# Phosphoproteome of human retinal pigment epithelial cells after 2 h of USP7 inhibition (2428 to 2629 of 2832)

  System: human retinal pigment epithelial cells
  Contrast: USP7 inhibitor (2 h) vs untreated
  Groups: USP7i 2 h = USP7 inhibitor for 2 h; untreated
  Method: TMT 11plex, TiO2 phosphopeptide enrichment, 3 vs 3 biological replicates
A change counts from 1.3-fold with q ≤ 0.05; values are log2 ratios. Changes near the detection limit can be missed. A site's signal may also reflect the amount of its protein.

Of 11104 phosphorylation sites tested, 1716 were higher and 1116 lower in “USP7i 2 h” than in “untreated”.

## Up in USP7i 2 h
EPB41L2 S683 [O43491]: +0.5, 3/3 agree, q=0.04; GPATCH2 S129 [Q9NW75]: +0.5, 3/3 agree, q=0.05; TBC1D15 S675 [Q8TC07]: +0.5, 3/3 agree, q=0.02; CEP170 T174 [Q5SW79]: +0.5, 3/3 agree, q=0.002; CNTROB S78 [Q8N137]: +0.5, 3/3 agree, q=0.005; OXSR1 S427 [O95747]: +0.5, 3/3 agree, q=0.002; RBM6 S1022 [P78332]: +0.5, 3/3 agree, q=0.002; CEP170 S181 [Q5SW79]: +0.5, 3/3 agree, q=0.005; ADD1/ADD2/ADD3 T724 [P35611]: +0.5, 3/3 agree, q=0.03; RFC1 S552 [P35251]: +0.5, 3/3 agree, q=0.04; RRP1B S706 [Q14684]: +0.5, 3/3 agree, q=0.001.
ALDOA T52 [P04075]: +0.5, 3/3 agree, q=0.02; EIF4G1 S1077 [Q04637]: +0.5, 3/3 agree, q=0.002; ANP32A/ANP32D T15 [P39687]: +0.5, 3/3 agree, q=0.006; MAP4 S330 [P27816]: +0.5, 3/3 agree, q=0.03; CCDC15 S709 [Q0P6D6]: +0.5, 3/3 agree, q=0.01; HMGA1 S36 [P17096]: +0.5, 3/3 agree, q=0.004; BTF3/BTF3L4 T82 [P20290]: +0.5, 3/3 agree, q=0.02; DSG2 S551 [Q14126]: +0.5, 3/3 agree, q=0.008; PPP1R35 S52 [Q8TAP8]: +0.5, 3/3 agree, q=0.03; RHBDF1 S8 [Q96CC6]: +0.5, 3/3 agree, q=0.002; MTDH S146 [Q86UE4]: +0.5, 3/3 agree, q=0.009.
ATG16L1 S269 [Q676U5]: +0.5, 3/3 agree, q=0.04; ANTXR1 S563 [Q9H6X2]: +0.5, 3/3 agree, q=0.004; MKI67 S1098 [P46013]: +0.5, 3/3 agree, q=0.05; CCNO S81 [P22674]: +0.5, 3/3 agree, q=0.007; PARVA T3 [Q9NVD7]: +0.5, 3/3 agree, q=0.002; LMO7 T990 [Q8WWI1]: +0.5, 3/3 agree, q=0.0006; MAP4 S440 [P27816]: +0.5, 3/3 agree, q=0.006; SRRM1 T416 [Q8IYB3]: +0.5, 3/3 agree, q=0.01; LMO7 S1500 [Q8WWI1]: +0.5, 3/3 agree, q=0.004; AIMP1 S140 [Q12904]: +0.5, 3/3 agree, q=0.01; PLEKHM1 S482 [Q9Y4G2]: +0.5, 3/3 agree, q=0.002.
CENPF S242 [P49454]: +0.5, 3/3 agree, q=0.007; PTGES3 S85 [Q15185]: +0.5, 3/3 agree, q=0.004; EIF4ENIF1 S138 [Q9NRA8]: +0.5, 3/3 agree, q=0.004; CEP170 S1165 [Q5SW79]: +0.5, 3/3 agree, q=0.01; PCYT1A S315 [P49585]: +0.5, 3/3 agree, q=0.004; LRP1 S4520 [Q07954]: +0.5, 3/3 agree, q=0.008; AHNAK2 T498 [Q8IVF2]: +0.5, 3/3 agree, q=0.007; TLK2 T72 [Q86UE8]: +0.5, 3/3 agree, q=0.02; TNS3 S660 [Q68CZ2]: +0.5, 3/3 agree, q=0.002; TJP2 S440 [Q9UDY2]: +0.5, 3/3 agree, q=0.04; VIM T33 [P08670]: +0.5, 3/3 agree, q=0.003.
HSPB1 S199 [P04792]: +0.5, 3/3 agree, q=0.001; ILKAP S13 [Q9H0C8]: +0.5, 3/3 agree, q=0.02; KIF4A T799 [O95239]: +0.5, 3/3 agree, q=0.02; SCRIB S853 [Q14160]: +0.5, 3/3 agree, q=0.01; DLC1 S566 [Q96QB1]: +0.5, 3/3 agree, q=0.005; CCNB2 S11 [O95067]: +0.5, 3/3 agree, q=0.009; EIF4G1 S1187 [Q04637]: +0.5, 3/3 agree, q=0.0006; YEATS2 S575 [Q9ULM3]: +0.5, 3/3 agree, q=0.004; AHNAK S210 [Q09666]: +0.5, 3/3 agree, q=0.001; DSG2 S893 [Q14126]: +0.5, 3/3 agree, q=0.01; VIM S49 [P08670]: +0.5, 3/3 agree, q=0.005.
TPRN S362 [Q4KMQ1]: +0.5, 3/3 agree, q=0.006; PPP1R12A T508 [O14974]: +0.5, 3/3 agree, q=0.02; RHBDF1 S76 [Q96CC6]: +0.5, 3/3 agree, q=0.008; SCYL2 S622 [Q6P3W7]: +0.5, 3/3 agree, q=0.03; ESYT1 S963 [Q9BSJ8]: +0.5, 3/3 agree, q=0.003; DHX38 S1198 [Q92620]: +0.5, 3/3 agree, q=0.02; TNKS1BP1 S836 [Q9C0C2]: +0.5, 3/3 agree, q=0.002; RBM26 S608 [Q5T8P6]: +0.5, 3/3 agree, q=0.02; NQO1 S82 [P15559]: +0.5, 3/3 agree, q=0.03; RGPD5/RGPD8/RANBP2/… S918 [Q99666]: +0.5, 3/3 agree, q=0.004; RAD23A S123 [P54725]: +0.5, 3/3 agree, q=0.03.
PANK2 S189 [Q9BZ23]: +0.5, 3/3 agree, q=0.004; ZDHHC5 S406 [Q9C0B5]: +0.5, 3/3 agree, q=0.008; MAPRE2 S229 [Q15555]: +0.5, 3/3 agree, q=0.02; VIM S42 [P08670]: +0.5, 3/3 agree, q=0.02; HNRNPLL S35 [Q8WVV9]: +0.5, 3/3 agree, q=0.006; EXOC7 S283 [Q9UPT5]: +0.5, 3/3 agree, q=0.004; CUL4B S146 [Q13620]: +0.5, 3/3 agree, q=0.04; SPEN S1255 [Q96T58]: +0.5, 3/3 agree, q=0.02; RPL36A S32 [P83881]: +0.5, 3/3 agree, q=0.02; BOD1L1 S2932 [Q8NFC6]: +0.5, 3/3 agree, q=0.005; OTUD7B/OTUD7A S501 [Q6GQQ9]: +0.5, 3/3 agree, q=0.005.
TUBB/TUBB3/TUBB2B/… S75 [P07437]: +0.5, 3/3 agree, q=0.005; OXR1 S204 [Q8N573]: +0.5, 3/3 agree, q=0.04; MON2 T1187 [Q7Z3U7]: +0.5, 3/3 agree, q=0.006; NFIX S288 [Q14938]: +0.5, 3/3 agree, q=0.005; MAPKAPK2 T334 [P49137]: +0.5, 3/3 agree, q=0.002; ZMYM4 S162 [Q5VZL5]: +0.5, 3/3 agree, q=0.003; MAPK14 Y182 [Q16539]: +0.5, 3/3 agree, q=0.001; NCL T76 [P19338]: +0.5, 3/3 agree, q=0.03; VPS50 S15 [Q96JG6]: +0.5, 3/3 agree, q=0.005; PTDSS2 S24 [Q9BVG9]: +0.5, 3/3 agree, q=0.02; EPRS1 S739 [P07814]: +0.5, 3/3 agree, q=0.04.
SNX9 S200 [Q9Y5X1]: +0.5, 3/3 agree, q=0.009; AHNAK S4425 [Q09666]: +0.5, 3/3 agree, q=0.004; SUGP1 S411 [Q8IWZ8]: +0.5, 3/3 agree, q=0.003; GLUD1 S501 [P00367]: +0.5, 3/3 agree, q=0.01; TAF7 S171 [Q15545]: +0.5, 3/3 agree, q=0.006; METTL3 S43 [Q86U44]: +0.5, 3/3 agree, q=0.01; DTNA S662 [Q9Y4J8]: +0.5, 3/3 agree, q=0.004; CCAR2 S922 [Q8N163]: +0.5, 3/3 agree, q=0.008; AEBP2 S390 [Q6ZN18]: +0.5, 3/3 agree, q=0.003; WDR44 S344 [Q5JSH3]: +0.5, 3/3 agree, q=0.006; CEP350 T878 [Q5VT06]: +0.5, 3/3 agree, q=0.001.
BTF3 S173 [P20290]: +0.5, 3/3 agree, q=0.02; PRKRA S22 [O75569]: +0.5, 3/3 agree, q=0.05; PLS3 S533 [P13797]: +0.5, 3/3 agree, q=0.008; NPHP4 S496 [O75161]: +0.5, 3/3 agree, q=0.04; AHNAK2 S1172 [Q8IVF2]: +0.5, 3/3 agree, q=0.006; DBNL S24 [Q9UJU6]: +0.5, 3/3 agree, q=0.02; SMG9 S451 [Q9H0W8]: +0.5, 3/3 agree, q=0.02; ATXN2 S508 [Q99700]: +0.5, 3/3 agree, q=0.01; MDH1 S241 [P40925]: +0.5, 3/3 agree, q=0.002; HDGF S202 [P51858]: +0.5, 3/3 agree, q=0.01; TNS3 S776 [Q68CZ2]: +0.5, 3/3 agree, q=0.03.
AHNAK S3326 [Q09666]: +0.5, 3/3 agree, q=0.003; CNTROB S80 [Q8N137]: +0.5, 3/3 agree, q=0.01; SF3B2 S346 [Q13435]: +0.5, 3/3 agree, q=0.001; SEC16A S2083 [O15027]: +0.5, 3/3 agree, q=0.003; TACC1 S153 [O75410]: +0.5, 3/3 agree, q=0.05; OSBP S240 [P22059]: +0.5, 3/3 agree, q=0.03; EIF4B S359 [P23588]: +0.5, 3/3 agree, q=0.01; MIA2/CTAGE4/CTAGE6/… T1009 [Q96PC5]: +0.5, 3/3 agree, q=0.005; PSD3 S770 [Q9NYI0]: +0.5, 3/3 agree, q=0.05; MAPK1 T185 [P28482]: +0.5, 3/3 agree, q=0.003; MTCL1 S1388 [Q9Y4B5]: +0.5, 3/3 agree, q=0.003.
ACTB/ACTG1/ACTA1/… S323 [P60709]: +0.5, 3/3 agree, q=0.02; CALU S44 [O43852]: +0.5, 3/3 agree, q=0.009; NAV1 S490 [Q8NEY1]: +0.5, 3/3 agree, q=0.002; RPS6KA3 S17 [P51812]: +0.5, 3/3 agree, q=0.05; PCLAF S72 [Q15004]: +0.5, 3/3 agree, q=0.02; TRIOBP S2362 [Q9H2D6]: +0.5, 3/3 agree, q=0.03; OXR1 S201 [Q8N573]: +0.5, 3/3 agree, q=0.03; CCDC9B S411 [Q6ZUT6]: +0.5, 3/3 agree, q=0.005; MARK3 S543 [P27448]: +0.5, 3/3 agree, q=0.02; CEP170 S1198 [Q5SW79]: +0.5, 3/3 agree, q=0.005; DDX19A/DDX19B S92 [Q9NUU7]: +0.5, 3/3 agree, q=0.02.
LUZP1 S384 [Q86V48]: +0.4, 3/3 agree, q=0.01; RBM14 S280 [Q96PK6]: +0.4, 3/3 agree, q=0.002; TUBA1B/TUBA1A/TUBA3D/… T334 [P68363]: +0.4, 3/3 agree, q=0.002; MIA3 S1706 [Q5JRA6]: +0.4, 3/3 agree, q=0.008; NELFE S131 [P18615]: +0.4, 3/3 agree, q=0.03; RIF1 S2393 [Q5UIP0]: +0.4, 3/3 agree, q=0.002; VCPIP1 S757 [Q96JH7]: +0.4, 3/3 agree, q=0.004; MYLK S947 [Q15746]: +0.4, 3/3 agree, q=0.008; GNL3L S465 [Q9NVN8]: +0.4, 3/3 agree, q=0.007; RAB11FIP5 S176 [Q9BXF6]: +0.4, 3/3 agree, q=0.04; UTP14A S437 [Q9BVJ6]: +0.4, 3/3 agree, q=0.001.
NOB1 T210 [Q9ULX3]: +0.4, 3/3 agree, q=0.04; PRRC2A S1219 [P48634]: +0.4, 3/3 agree, q=0.01; MAPKAP1 S510 [Q9BPZ7]: +0.4, 3/3 agree, q=0.03; LMNA S5 [P02545]: +0.4, 3/3 agree, q=0.03; MAPRE2 S228 [Q15555]: +0.4, 3/3 agree, q=0.04; TNKS1BP1 S882 [Q9C0C2]: +0.4, 3/3 agree, q=0.008; LIMA1 S617 [Q9UHB6]: +0.4, 3/3 agree, q=0.002; THOC2 T1285 and/or T1289 [Q8NI27]: +0.4, 3/3 agree, q=0.003; PHF3 S680 [Q92576]: +0.4, 3/3 agree, q=0.005; MAP7D1 S460 [Q3KQU3]: +0.4, 3/3 agree, q=0.001; WRNIP1 T116 [Q96S55]: +0.4, 3/3 agree, q=0.006.
MAP3K2 S153 [Q9Y2U5]: +0.4, 3/3 agree, q=0.02; NRDC S86 [O43847]: +0.4, 3/3 agree, q=0.001; PALLD S984 [Q8WX93]: +0.4, 3/3 agree, q=0.003; ANKHD1 T1653 [Q8IWZ3]: +0.4, 3/3 agree, q=0.007; CFAP97 S488 [Q9P2B7]: +0.4, 3/3 agree, q=0.01; NUMA1 S1862 [Q14980]: +0.4, 3/3 agree, q=0.01; LAYN S299 [Q6UX15]: +0.4, 3/3 agree, q=0.01; RFLNB S6 [Q8N5W9]: +0.4, 3/3 agree, q=0.02; TMF1 S72 [P82094]: +0.4, 3/3 agree, q=0.005; ATG2B S497 [Q96BY7]: +0.4, 3/3 agree, q=0.01; XRCC6 S324 [P12956]: +0.4, 3/3 agree, q=0.005.
DPYSL3 T524 [Q14195]: +0.4, 3/3 agree, q=0.009; SRRT S21 [Q9BXP5]: +0.4, 3/3 agree, q=0.005; NAV1 S1000 [Q8NEY1]: +0.4, 3/3 agree, q=0.002; CEP170 S862 [Q5SW79]: +0.4, 3/3 agree, q=0.05; PAPOLG S508 [Q9BWT3]: +0.4, 3/3 agree, q=0.03; ARFGAP2 S432 [Q8N6H7]: +0.4, 3/3 agree, q=0.04; HAUS6 S906 [Q7Z4H7]: +0.4, 3/3 agree, q=0.006; CARMIL1 S1315 [Q5VZK9]: +0.4, 3/3 agree, q=0.003; MYL12A/MYL12B/MYL9 T18 [P19105]: +0.4, 3/3 agree, q=0.02; RPL18A S123 [Q02543]: +0.4, 3/3 agree, q=0.02; RELA S45 [Q04206]: +0.4, 3/3 agree, q=0.006.
MADD S1239 [Q8WXG6]: +0.4, 3/3 agree, q=0.01; AHNAK S559 [Q09666]: +0.4, 3/3 agree, q=0.001; CSTF2 T317 [P33240]: +0.4, 3/3 agree, q=0.005; IRS1 S1078 [P35568]: +0.4, 3/3 agree, q=0.03; AHNAK2 S842 [Q8IVF2]: +0.4, 3/3 agree, q=0.05; PLEC T4030 [Q15149]: +0.4, 3/3 agree, q=0.02; RBM10 S50 [P98175]: +0.4, 3/3 agree, q=0.004; PDAP1 S178 [Q13442]: +0.4, 3/3 agree, q=0.004; RAB3GAP2 S450 [Q9H2M9]: +0.4, 3/3 agree, q=0.006; PAWR S233 [Q96IZ0]: +0.4, 3/3 agree, q=0.009; KIAA1671 S128 [Q9BY89]: +0.4, 3/3 agree, q=0.04.
ARHGAP11A S620 [Q6P4F7]: +0.4, 3/3 agree, q=0.007; SAFB2/SAFB S827 [Q14151]: +0.4, 3/3 agree, q=0.008; NASP S421 [P49321]: +0.4, 3/3 agree, q=0.002; CTTN S298 [Q14247]: +0.4, 3/3 agree, q=0.01; RSRC1 S12 [Q96IZ7]: +0.4, 3/3 agree, q=0.05; MYLK S365 [Q15746]: +0.4, 3/3 agree, q=0.01; RIC1 T996 [Q4ADV7]: +0.4, 3/3 agree, q=0.01; FGD1 S135 [P98174]: +0.4, 3/3 agree, q=0.01; RPS6KA4 S343 [O75676]: +0.4, 3/3 agree, q=0.007; PLEKHO1 S239 [Q53GL0]: +0.4, 3/3 agree, q=0.03; HEATR6 S336 [Q6AI08]: +0.4, 3/3 agree, q=0.006.
KIAA1671 S1800 [Q9BY89]: +0.4, 3/3 agree, q=0.005; ZC3H13 T1238 [Q5T200]: +0.4, 3/3 agree, q=0.009; UHRF1 S651 [Q96T88]: +0.4, 3/3 agree, q=0.03; NUP153 S320 [P49790]: +0.4, 3/3 agree, q=0.03.